## Mrpl55, Mitochondrial ribosomal protein L55, Rattus norvegicus [D3ZF99]

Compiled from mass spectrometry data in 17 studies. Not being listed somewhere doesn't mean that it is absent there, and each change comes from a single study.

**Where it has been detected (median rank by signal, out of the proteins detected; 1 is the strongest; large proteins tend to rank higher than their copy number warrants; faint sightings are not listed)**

atrial cardiomyocytes — no. 1400 of 4400 (1 study)
left ventricle — no. 2000 of 5400 (1 study)
kidney tubules — no. 2400 of 5900 (1 study)
right ventricle — no. 2400 of 5300 (1 study)
heart left ventricle — no. 2100 of 3600 (2 studies, 1900 to 2300)
glomerulus — no. 2900 of 6200 (1 study)
INS-1E cells — no. 4000 of 10000 (1 study)
bone marrow mesenchymal stromal cells — no. 3400 of 7300 (1 study)
cardiomyocytes — no. 2600 of 4000 (1 study)
heart — no. 2800 of 4600 (5 studies, 1500 to 2900)
kidney — no. 3800 of 7600 (2 studies, 3000 to 4500)
right atrium — no. 3400 of 5700 (1 study)
neurointermediate lobe of pituitary — no. 4000 of 7800 (1 study)
left atrium — no. 3600 of 5600 (1 study)
hippocampus — no. 4800 of 8500 (2 studies, 4700 to 4900)

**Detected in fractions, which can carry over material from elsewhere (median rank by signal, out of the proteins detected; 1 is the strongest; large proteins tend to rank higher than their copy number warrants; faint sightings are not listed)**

INS-1E cells, membranes — no. 1900 of 9300 (1 study)

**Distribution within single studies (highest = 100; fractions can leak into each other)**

left ventricle 100, right ventricle 61, right atrium 26, left atrium 20
fractions of INS-1E cells: membranes 100, nucleus 49, whole 39

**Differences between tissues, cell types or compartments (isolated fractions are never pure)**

Rattus norvegicus INS-1E cells | membrane fraction vs total lysate | 2.1× higher (n=3)
heart tissue of rats | left atrium vs left ventricle | 3.7× lower (n=3)
heart tissue of rats | right atrium vs right ventricle | 2.3× lower (n=3)